Title: Liver proteome of naturally conceived adult male rabbits (Oryctolagus cuniculus) (1 to 401 of 803)

Liver biopsies were taken from adult male rabbits conceived naturally, with no embryo manipulation. These animals served as controls in a study of whether vitrifying (ultra-rapid freezing) early embryos and transferring them into foster mothers has lasting effects on the offspring. Tissue was rinsed in buffered saline, and proteins were extracted in a urea-based lysis buffer before SWATH (data-independent acquisition) mass spectrometry.

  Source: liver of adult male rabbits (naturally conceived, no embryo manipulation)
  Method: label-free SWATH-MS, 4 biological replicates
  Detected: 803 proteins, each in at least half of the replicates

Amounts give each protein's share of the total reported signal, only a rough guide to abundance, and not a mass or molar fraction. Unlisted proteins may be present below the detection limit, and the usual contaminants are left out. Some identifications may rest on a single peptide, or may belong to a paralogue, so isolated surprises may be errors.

  ALB – Serum albumin | 63000 ppm
  LOC100009551 – Carboxylic ester hydrolase | 28000 ppm
  EPHX1 – Epoxide hydrolase 1 | 19000 ppm
  SULT3A1 – Sulfotransferase | 17000 ppm
  GNMT – Glycine N-methyltransferase | 17000 ppm
  CPS1 – Uncharacterized protein | 15000 ppm
  ACAT1 – Uncharacterized protein | 15000 ppm
  ATP5B – ATP synthase subunit beta | 14000 ppm
  ATP5A1 – ATP synthase subunit alpha | 13000 ppm
  SELENBP1 – Uncharacterized protein | 13000 ppm
  ADH2-1 – Alcohol dehydrogenase class-2 isozyme 1 | 13000 ppm
  CYP2C – Cytochrome P450 | 13000 ppm
  GSTZ1 – Uncharacterized protein | 11000 ppm
  HSD17B4 – Uncharacterized protein | 9800 ppm
  ACOX2 – Acyl-coenzyme A oxidase | 9200 ppm
  ALDH2 – Uncharacterized protein | 9000 ppm
  PCK2 – Uncharacterized protein | 8600 ppm
  HBB – Hemoglobin, beta (Predicted) | 8500 ppm
  ENO1 – Uncharacterized protein | 8400 ppm
  HMGCS2 – Uncharacterized protein | 8300 ppm
  SORD – Uncharacterized protein | 7700 ppm
  LDHA – L-lactate dehydrogenase | 7500 ppm
  ACAT2 – Uncharacterized protein | 7500 ppm
  ACSM1 – Uncharacterized protein | 7300 ppm
  PGER5 – 3alpha/17beta/20alpha-hydroxysteroid dehydrogenase | 7200 ppm
  HPD – 4-hydroxyphenylpyruvate dioxygenase | 6900 ppm
  aldDH – Aldehyde dehydrogenase | 6600 ppm
  HBB2 – Hemoglobin subunit beta-1/2 | 6500 ppm
  ALDH1L1 – Uncharacterized protein | 6200 ppm
  HSD17B10 – Uncharacterized protein | 6000 ppm
  TGM2 – Uncharacterized protein | 6000 ppm
  ACADSB – Uncharacterized protein | 6000 ppm
  KRT8 – Uncharacterized protein | 5800 ppm
  MTHFD1 – Uncharacterized protein | 5800 ppm
  CA3 – Uncharacterized protein | 5700 ppm
  G1SEV2 – Protein disulfide-isomerase | 5600 ppm
  HSD17B13 – Uncharacterized protein | 5500 ppm
  PAH – Uncharacterized protein | 5500 ppm
  ECHS1 – Uncharacterized protein | 5400 ppm
  HSP90B1 – Endoplasmin | 5300 ppm
  GOT1 – Aspartate aminotransferase | 5200 ppm
  DMGDH – Uncharacterized protein | 5200 ppm
  HBA1 – Alpha-globin 1 | 5100 ppm
  FTCD – Uncharacterized protein | 5100 ppm
  LOC100009483 – Sulfotransferase | 4900 ppm
  PRDX6 – Uncharacterized protein | 4900 ppm
  CMBL – Uncharacterized protein | 4900 ppm
  MTTP – Uncharacterized protein | 4400 ppm
  ANXA2 – Annexin | 4400 ppm
  PDIA6 – Uncharacterized protein | 4300 ppm
  COMT – Uncharacterized protein | 4300 ppm
  ALDH4A1 – Uncharacterized protein | 4300 ppm
  PYGL – Alpha-1,4 glucan phosphorylase | 4200 ppm
  TPI1 – Triosephosphate isomerase | 4200 ppm
  AHCY – Adenosylhomocysteinase | 4200 ppm
  HADHA – Uncharacterized protein | 4200 ppm
  MAOB – Amine oxidase [flavin-containing] | 4200 ppm
  AGXT – alanine--glyoxylate transaminase | 4000 ppm
  AOX1 – Aldehyde oxidase 1 | 4000 ppm
  IDH1 – Isocitrate dehydrogenase | 4000 ppm
  ACAA2 – Uncharacterized protein | 3900 ppm
  LOC100337941 – glutathione transferase | 3900 ppm
  SLC27A5 – Uncharacterized protein | 3900 ppm
  HADH – Uncharacterized protein | 3700 ppm
  UGP2 – Uncharacterized protein | 3600 ppm
  HSD11B1 – Corticosteroid 11-beta-dehydrogenase isozyme 1 | 3600 ppm
  GSTO1 – Uncharacterized protein | 3500 ppm
  CRYZ – Uncharacterized protein | 3500 ppm
  AKR1C26 – Morphine-6-dehydrogenase | 3500 ppm
  BAAT – Uncharacterized protein | 3500 ppm
  GPX1 – Glutathione peroxidase | 3400 ppm
  OTC – Uncharacterized protein | 3400 ppm
  ALAD – Delta-aminolevulinic acid dehydratase | 3400 ppm
  LOC100343254 – Retinol dehydrogenase 16 | 3400 ppm
  AKR1C29 – 3-hydroxyhexobarbital dehydrogenase | 3300 ppm
  LOC100357464 – UDP-glucuronosyltransferase | 3300 ppm
  LAP3 – Uncharacterized protein | 3300 ppm
  HGD – Uncharacterized protein | 3300 ppm
  G1TJG6 – Glyceraldehyde-3-phosphate dehydrogenase | 3200 ppm
  SLC25A13 – Uncharacterized protein | 3200 ppm
  PHB – Prohibitin | 3200 ppm
  HSPB1 – Uncharacterized protein | 3200 ppm
  PRDX3 – Uncharacterized protein | 3200 ppm
  FMO3 – Dimethylaniline monooxygenase | 3100 ppm
  LOC100354503 – Acyl-CoA synthetase long chain family member 1 | 3100 ppm
  LOC100352971 – NADP-dependent oxidoreductase domain-containing protein | 3100 ppm
  TST – Sulfurtransferase | 3100 ppm
  FBP1 – Fructose-1,6-bisphosphatase 1 | 2900 ppm
  BHMT – Uncharacterized protein | 2800 ppm
  ACO1 – Aconitate hydratase | 2700 ppm
  GSTM2 – Glutathione S-transferase | 2700 ppm
  G1U8R2 – 2-iminobutanoate/2-iminopropanoate deaminase | 2600 ppm
  SLC27A2 – Uncharacterized protein | 2600 ppm
  PTGR1 – Prostaglandin reductase 1 | 2500 ppm
  G1TMS7 – Aminomethyltransferase folate-binding domain-containing protein | 2500 ppm
  DHDH – Trans-1,2-dihydrobenzene-1,2-diol dehydrogenase | 2500 ppm
  DHRS1 – Uncharacterized protein | 2500 ppm
  TKT – Transketolase | 2500 ppm
  EPHX2 – Uncharacterized protein | 2500 ppm
  ANXA6 – Annexin | 2500 ppm
  SPTAN1 – Uncharacterized protein | 2500 ppm
  O62648 – Sulfotransferase | 2500 ppm
  HADHB – Uncharacterized protein | 2500 ppm
  EFCAB7 – Uncharacterized protein | 2500 ppm
  NNT – Uncharacterized protein | 2400 ppm
  GDI2 – Uncharacterized protein | 2400 ppm
  GLUD1 – Glutamate dehydrogenase | 2300 ppm
  MDH2 – Malate dehydrogenase | 2300 ppm
  TF – Serotransferrin | 2300 ppm
  ALDH6A1 – Uncharacterized protein | 2300 ppm
  ABAT – Uncharacterized protein | 2300 ppm
  CYP1A2 – Cytochrome P450 | 2200 ppm
  LOC100348527 – Cytochrome P450 | 2200 ppm
  Q28716 – Cytochrome P450 | 2200 ppm
  EHHADH – Uncharacterized protein | 2200 ppm
  ADH5 – S-(hydroxymethyl)glutathione dehydrogenase | 2200 ppm
  CAT – Catalase | 2200 ppm
  FTL – Ferritin | 2100 ppm
  ABHD14B – Uncharacterized protein | 2100 ppm
  UGT1A7 – UDP-glucuronosyltransferase | 2100 ppm
  FGG – Uncharacterized protein | 2100 ppm
  RPN1 – Dolichyl-diphosphooligosaccharide--protein glycosyltransferase subunit 1 | 2100 ppm
  AGXT2 – Uncharacterized protein | 2000 ppm
  GBA3 – Uncharacterized protein | 2000 ppm
  G1SCJ5 – Uncharacterized protein | 2000 ppm
  TKFC – Uncharacterized protein | 2000 ppm
  AKR7A2 – Uncharacterized protein | 2000 ppm
  FMO5 – Dimethylaniline monooxygenase | 2000 ppm
  ALDH7A1 – Uncharacterized protein | 1900 ppm
  TLN1 – Uncharacterized protein | 1900 ppm
  HAAO – 3-hydroxyanthranilate 3,4-dioxygenase | 1900 ppm
  PDIA4 – Protein disulfide-isomerase | 1900 ppm
  LOC100356976 – Uncharacterized protein | 1900 ppm
  UPB1 – Uncharacterized protein | 1800 ppm
  ACAD10 – Uncharacterized protein | 1800 ppm
  SUCLG2 – Succinate-CoA ligase subunit beta | 1800 ppm
  HSPA9 – Uncharacterized protein | 1800 ppm
  ATP5PO – ATP synthase peripheral stalk subunit OSCP, mitochondrial | 1800 ppm
  ACOX1 – Acyl-coenzyme A oxidase | 1800 ppm
  LOC100347004 – unspecific monooxygenase | 1700 ppm
  AK2 – Adenylate kinase 2, mitochondrial | 1700 ppm
  ACAD11 – Uncharacterized protein | 1700 ppm
  LOC100347254 – Arylacetamide deacetylase | 1700 ppm
  CYP2B4 – Cytochrome P450 2B4 | 1700 ppm
  FAH – Uncharacterized protein | 1700 ppm
  LOC100348124 – Phosphoglycerate kinase | 1700 ppm
  LOC100352246 – Carboxylic ester hydrolase | 1700 ppm
  TMEM14A – Glutathione S-transferase | 1700 ppm
  ASL – Argininosuccinate lyase | 1700 ppm
  IGHM – Immunoglobulin heavy constant mu | 1700 ppm
  SEC14L2 – Uncharacterized protein | 1700 ppm
  SND1 – Uncharacterized protein | 1700 ppm
  CYP2C16 – Cytochrome P450 2C16 | 1700 ppm
  LOC100341104 – glutathione transferase | 1700 ppm
  AADAT – Uncharacterized protein | 1600 ppm
  AKR1C1L – NADP-dependent oxidoreductase domain-containing protein | 1600 ppm
  ETFDH – Electron transfer flavoprotein-ubiquinone oxidoreductase, mitochondrial | 1600 ppm
  ARG1 – Arginase | 1600 ppm
  HRG – Histidine-rich glycoprotein | 1600 ppm
  PCYOX1 – Uncharacterized protein | 1600 ppm
  RPN2 – Uncharacterized protein | 1600 ppm
  BDH1 – Uncharacterized protein | 1600 ppm
  GPD1 – Glycerol-3-phosphate dehydrogenase | 1600 ppm
  ECI1 – Uncharacterized protein | 1500 ppm
  GBE1 – Uncharacterized protein | 1500 ppm
  MYH9 – Uncharacterized protein | 1500 ppm
  LOC100359341 – D-dopachrome decarboxylase | 1500 ppm
  SEC14L4 – Uncharacterized protein | 1500 ppm
  PIPOX – Peroxisomal sarcosine oxidase | 1500 ppm
  ADK – Uncharacterized protein | 1500 ppm
  LOC100353185 – NADP-dependent oxidoreductase domain-containing protein | 1400 ppm
  PARK7 – Uncharacterized protein | 1400 ppm
  FLNB – Filamin-B | 1400 ppm
  ALDH8A1 – Uncharacterized protein | 1400 ppm
  UGDH – UDP-glucose 6-dehydrogenase | 1400 ppm
  MAT1A – S-adenosylmethionine synthase | 1400 ppm
  ACADVL – Uncharacterized protein | 1400 ppm
  IDH2 – Isocitrate dehydrogenase | 1400 ppm
  CYP2D24 – Cytochrome P450 | 1400 ppm
  BTBD9 – Lactoylglutathione lyase | 1400 ppm
  HAO1 – Uncharacterized protein | 1400 ppm
  ALDH3A2 – Aldehyde dehydrogenase | 1400 ppm
  SHMT2 – Serine hydroxymethyltransferase | 1300 ppm
  GALM – Aldose 1-epimerase | 1300 ppm
  CYP7B1 – Uncharacterized protein | 1300 ppm
  KRT18 – Uncharacterized protein | 1300 ppm
  QDPR – Quinoid dihydropteridine reductase | 1300 ppm
  AGL – Glycogen debranching enzyme | 1300 ppm
  AASS – Uncharacterized protein | 1300 ppm
  HEBP1 – Uncharacterized protein | 1300 ppm
  SOD1 – Superoxide dismutase | 1300 ppm
  DECR1 – 2,4-dienoyl-CoA reductase [(3E)-enoyl-CoA-producing], mitochondrial | 1300 ppm
  GLUL – Uncharacterized protein | 1300 ppm
  ACY1 – N-acyl-aliphatic-L-amino acid amidohydrolase | 1300 ppm
  ESD – S-formylglutathione hydrolase | 1300 ppm
  LOC100009266 – Uricase | 1300 ppm
  TXNDC5 – Uncharacterized protein | 1300 ppm
  PSAT1 – Phosphoserine aminotransferase | 1300 ppm
  METTL7B – Thiol methyltransferase 1B | 1300 ppm
  PON1 – Serum paraoxonase/arylesterase 1 | 1300 ppm
  PIGR – Polymeric immunoglobulin receptor | 1200 ppm
  UGT2B13 – UDP-glucuronosyltransferase 2B13 | 1200 ppm
  DBT – Dihydrolipoamide acetyltransferase component of pyruvate dehydrogenase complex | 1200 ppm
  SDSL – Uncharacterized protein | 1200 ppm
  AMDHD1 – Uncharacterized protein | 1200 ppm
  SDHB – Succinate dehydrogenase [ubiquinone] iron-sulfur subunit, mitochondrial | 1200 ppm
  HAL – Histidine ammonia-lyase | 1100 ppm
  LOC100341014 – Sulfotransferase | 1100 ppm
  ERP29 – Endoplasmic reticulum resident protein 29 | 1100 ppm
  GC – Vitamin D-binding protein | 1100 ppm
  LOC100342192 – medium-chain acyl-CoA ligase | 1100 ppm
  UGT1-6 – UDP-glucuronosyltransferase | 1100 ppm
  MPST – Sulfurtransferase | 1100 ppm
  ACADM – Uncharacterized protein | 1000 ppm
  ACSL5 – Uncharacterized protein | 1000 ppm
  PGD – 6-phosphogluconate dehydrogenase, decarboxylating | 1000 ppm
  MDH1 – Malate dehydrogenase | 1000 ppm
  UGT2C1 – UDP-glucuronosyltransferase | 1000 ppm
  CTH – Uncharacterized protein | 1000 ppm
  ASS1 – Uncharacterized protein | 1000 ppm
  Q6IVV4 – PAPS synthase 2 | 1000 ppm
  XYLB – Uncharacterized protein | 1000 ppm
  ACAA1 – Uncharacterized protein | 990 ppm
  GUSB – Beta-glucuronidase | 990 ppm
  UBA1 – Ubiquitin-like modifier-activating enzyme 1 | 990 ppm
  LOC100348276 – Carbonyl reductase (NADPH) | 990 ppm
  ATP5C1 – ATP synthase subunit gamma | 990 ppm
  HNRNPU – Uncharacterized protein | 980 ppm
  COPG1 – Coatomer subunit gamma | 970 ppm
  TUFM – Elongation factor Tu | 960 ppm
  G1TS28 – unspecific monooxygenase | 940 ppm
  HSP90AB1 – Heat shock protein HSP 90-beta | 920 ppm
  LOC100351599 – unspecific monooxygenase | 920 ppm
  VIM – Uncharacterized protein | 920 ppm
  PNP – Purine nucleoside phosphorylase | 900 ppm
  ANXA4 – Annexin | 900 ppm
  FGB – Fibrinogen beta chain | 900 ppm
  ALDH9A1 – Uncharacterized protein | 890 ppm
  RPLP0 – Large ribosomal subunit protein uL10 | 890 ppm
  SLC25A10 – Solute carrier family 25 member 10 | 870 ppm
  DDOST – Dolichyl-diphosphooligosaccharide--protein glycosyltransferase 48 kDa subunit | 860 ppm
  CYP4B1 – Cytochrome P450 4B1 | 860 ppm
  PCCB – Uncharacterized protein | 850 ppm
  MUT – Methylmalonyl-CoA mutase, mitochondrial | 840 ppm
  CRYL1 – Lambda-crystallin | 840 ppm
  PPIA – Peptidyl-prolyl cis-trans isomerase | 830 ppm
  ECI2 – Uncharacterized protein | 830 ppm
  FH – Fumarate hydratase, mitochondrial | 830 ppm
  KHK – Uncharacterized protein | 820 ppm
  GRHPR – Uncharacterized protein | 810 ppm
  HIBADH – 3-hydroxyisobutyrate dehydrogenase | 810 ppm
  LOC100351592 – UDP-glucuronosyltransferase | 800 ppm
  LOC100357214 – Carboxylic ester hydrolase | 800 ppm
  AKR1C31 – 3alpha/17beta/20alpha-hydroxysteroid dehydrogenase | 790 ppm
  NDRG2 – Uncharacterized protein | 790 ppm
  GCDH – Uncharacterized protein | 780 ppm
  FETUB – Uncharacterized protein | 780 ppm
  ATP5H – ATP synthase peripheral stalk subunit d | 780 ppm
  UQCRC1 – Uncharacterized protein | 780 ppm
  DHRS11 – Uncharacterized protein | 780 ppm
  apoA-I – Apolipoprotein A-I | 780 ppm
  ETFB – Uncharacterized protein | 780 ppm
  RPLP1 – Uncharacterized protein | 770 ppm
  NIT1 – Uncharacterized protein | 770 ppm
  SPR – Uncharacterized protein | 770 ppm
  NDUFS1 – Uncharacterized protein | 770 ppm
  COASY – Uncharacterized protein | 770 ppm
  U3KMZ9 – Aldo-keto reductase family 7 member A3 | 760 ppm
  LOC100359245 – Thioredoxin | 760 ppm
  HPX – Hemopexin | 760 ppm
  LOC100354186 – glutathione transferase | 750 ppm
  LRP1 – Uncharacterized protein | 740 ppm
  LOC100341802 – UDP-glucuronosyltransferase | 740 ppm
  G1U6R8 – Alpha-2-macroglobulin | 720 ppm
  Q309Z5 – NADH-dependent retinal reductase | 720 ppm
  G1TRG9 – Uncharacterized protein | 710 ppm
  LOC103345697 – Acyltransferase | 710 ppm
  G1TLA5 – NADP-dependent oxidoreductase domain-containing protein | 700 ppm
  GSR – Uncharacterized protein | 700 ppm
  PRDX1 – Uncharacterized protein | 690 ppm
  SULT1C4 – Sulfotransferase | 690 ppm
  Q307R1 – Peptidyl-prolyl cis-trans isomerase | 690 ppm
  A2M – Uncharacterized protein | 690 ppm
  ACADS – Uncharacterized protein | 680 ppm
  QPRT – Nicotinate-nucleotide pyrophosphorylase [carboxylating] | 670 ppm
  LOC100338385 – Neutral alpha-glucosidase AB | 670 ppm
  CCT2 – Chaperonin-containing T-complex polypeptide beta subunit | 670 ppm
  C11orf54 – Uncharacterized protein | 670 ppm
  SFXN1 – Sideroflexin | 660 ppm
  CBR1 – Carbonyl reductase | 650 ppm
  LOC100345202 – Carbonyl reductase [NADPH] 1 | 650 ppm
  KYNU – Kynureninase | 640 ppm
  OCIAD2 – Uncharacterized protein | 640 ppm
  GALK1 – Uncharacterized protein | 620 ppm
  CCT8 – Uncharacterized protein | 620 ppm
  PRDX4 – Uncharacterized protein | 620 ppm
  FGA – Fibrinogen alpha chain | 620 ppm
  HSD17B11 – Uncharacterized protein | 610 ppm
  ZADH2 – 15-oxoprostaglandin 13-reductase | 610 ppm
  METTL7A – Thiol methyltransferase 1A | 610 ppm
  LOC100328621 – Serpin family A member 1 | 600 ppm
  HP – Haptoglobin | 590 ppm
  G1TUM2 – Uncharacterized protein | 590 ppm
  GLDC – Uncharacterized protein | 590 ppm
  PECR – Uncharacterized protein | 590 ppm
  PEBP1 – Phosphatidylethanolamine-binding protein 1 | 580 ppm
  CANX – Uncharacterized protein | 580 ppm
  HDLBP – Uncharacterized protein | 580 ppm
  FMO1 – Dimethylaniline monooxygenase | 580 ppm
  GCKR – Uncharacterized protein | 580 ppm
  ARPC4 – Actin-related protein 2/3 complex subunit 4 | 570 ppm
  AMACR – Uncharacterized protein | 570 ppm
  HSDL2 – Uncharacterized protein | 560 ppm
  LOC100338077 – UDP-glucuronosyltransferase | 560 ppm
  AKR1C33 – Naloxone reductae 2 | 560 ppm
  RPL4 – Large ribosomal subunit protein uL4 | 550 ppm
  AIFM1 – Uncharacterized protein | 550 ppm
  UROC1 – Uncharacterized protein | 550 ppm
  NDUFA9 – Uncharacterized protein | 540 ppm
  NQO2 – Uncharacterized protein | 530 ppm
  MIF – Uncharacterized protein | 530 ppm
  CES3 – Carboxylic ester hydrolase | 530 ppm
  ETFA – Uncharacterized protein | 510 ppm
  G1U654 – nicotinate phosphoribosyltransferase | 510 ppm
  AGMAT – Uncharacterized protein | 500 ppm
  SCLY – Uncharacterized protein | 500 ppm
  FASN – Fatty acid synthetase | 500 ppm
  PHGDH – D-3-phosphoglycerate dehydrogenase | 500 ppm
  HMGCL – Uncharacterized protein | 500 ppm
  ABCB11 – Bile salt export pump | 490 ppm
  PSMB2 – Proteasome subunit beta type | 490 ppm
  COPA – Coatomer subunit alpha | 490 ppm
  HACL1 – Uncharacterized protein | 490 ppm
  LOC100349991 – Hsc70-interacting protein | 490 ppm
  GLRX3 – Uncharacterized protein | 480 ppm
  CYP2C2 – Cytochrome P450 2C2 | 470 ppm
  AK3 – GTP:AMP phosphotransferase AK3, mitochondrial | 470 ppm
  FKBP11 – Uncharacterized protein | 470 ppm
  PDIA5 – Uncharacterized protein | 470 ppm
  ADAM8 – unspecific monooxygenase | 470 ppm
  SEC31A – Uncharacterized protein | 470 ppm
  URAD – Uncharacterized protein | 470 ppm
  PGRMC1 – Uncharacterized protein | 460 ppm
  ANXA5 – Annexin | 460 ppm
  LOC100349548 – Uncharacterized protein | 460 ppm
  LOC103352250 – Retinol dehydrogenase 16 | 460 ppm
  RRBP1 – Uncharacterized protein | 460 ppm
  ENTPD5 – Uncharacterized protein | 450 ppm
  NIPSNAP1 – Uncharacterized protein | 450 ppm
  HYOU1 – Uncharacterized protein | 440 ppm
  TTR – Transthyretin | 440 ppm
  LOC100342748 – Retinol dehydrogenase 16 | 430 ppm
  MYO1B – Uncharacterized protein | 430 ppm
  ATP1A1 – Sodium/potassium-transporting ATPase subunit alpha | 430 ppm
  GCLC – Uncharacterized protein | 420 ppm
  GLOD4 – Uncharacterized protein | 420 ppm
  ATP5L – ATP synthase F(0) complex subunit g, mitochondrial | 420 ppm
  LOC100357845 – Enoyl reductase (ER) domain-containing protein | 420 ppm
  PKLR – Pyruvate kinase | 420 ppm
  LOC100347143 – Cytochrome b-c1 complex subunit 2, mitochondrial | 420 ppm
  LMAN1 – Uncharacterized protein | 410 ppm
  AKR1C30 – Naloxone reductase 1 | 410 ppm
  LRRC59 – Uncharacterized protein | 410 ppm
  PCCA – Uncharacterized protein | 410 ppm
  DPYD – Uncharacterized protein | 410 ppm
  TNFSF14 – TNF superfamily member 14 | 400 ppm
  AKR1A1 – Aldo-keto reductase family 1 member A1 | 400 ppm
  CARKD – ATP-dependent (S)-NAD(P)H-hydrate dehydratase | 390 ppm
  GPI – Glucose-6-phosphate isomerase | 390 ppm
  CPT2 – Uncharacterized protein | 390 ppm
  DNPEP – Uncharacterized protein | 390 ppm
  G1U6P5 – Ig-like domain-containing protein | 390 ppm
  BCKDHB – Uncharacterized protein | 390 ppm
  CYP2C4 – Cytochrome P450 2C4 | 380 ppm
  HSP90AA1 – Heat shock protein HSP 90-alpha | 380 ppm
  SRD5A2 – Uncharacterized protein | 380 ppm
  DLST – Uncharacterized protein | 380 ppm
  MGST3 – Microsomal glutathione S-transferase | 380 ppm
  CYP8B1 – 7-alpha-hydroxycholest-4-en-3-one 12-alpha-hydroxylase | 370 ppm
  GSTK1 – Uncharacterized protein | 370 ppm
  Q5YJI2 – Ras GTPase-activating-like protein IQGAP2 | 370 ppm
  H6PD – GDH/6PGL endoplasmic bifunctional protein | 370 ppm
  CPOX – Uncharacterized protein | 370 ppm
  ANXA13 – Annexin | 370 ppm
  LOC100357112 – Glyoxylate reductase/hydroxypyruvate reductase | 360 ppm
  ERP44 – Uncharacterized protein | 360 ppm
  AMBP – Uncharacterized protein | 360 ppm
  CPPED1 – Uncharacterized protein | 360 ppm
  NDUFS3 – Uncharacterized protein | 350 ppm
  LMNA – Uncharacterized protein | 350 ppm
  HIBCH – 3-hydroxyisobutyryl-CoA hydrolase, mitochondrial | 350 ppm
  CYP2E1 – Cytochrome P450 2E1 | 340 ppm
  LCN12 – Uncharacterized protein | 340 ppm
  CYP2A10 – Cytochrome P450 | 340 ppm
  FN1 – Fibronectin | 330 ppm
  RPL9 – Large ribosomal subunit protein uL6 | 330 ppm
  SLC2A2 – Uncharacterized protein | 330 ppm
  LOC100340772 – UDP-glucuronosyltransferase | 330 ppm
  EPRS – Bifunctional glutamate/proline--tRNA ligase | 330 ppm
  RAB18 – Uncharacterized protein | 330 ppm
  NDUFA10 – NADH dehydrogenase [ubiquinone] 1 alpha subcomplex subunit 10, mitochondrial | 330 ppm

Serum albumin leads the list, alongside hallmark hepatocyte enzymes: carbamoyl-phosphate synthetase 1 and argininosuccinate lyase of the urea cycle, glycine N-methyltransferase, and drug-metabolising enzymes such as carboxylesterase, epoxide hydrolase 1, sulfotransferases and cytochrome P450 2C. Mitochondrial ATP synthase subunits and fatty-acid oxidation enzymes are also prominent. Haemoglobin chains rank fairly high, reflecting blood retained in this highly vascular organ despite rinsing.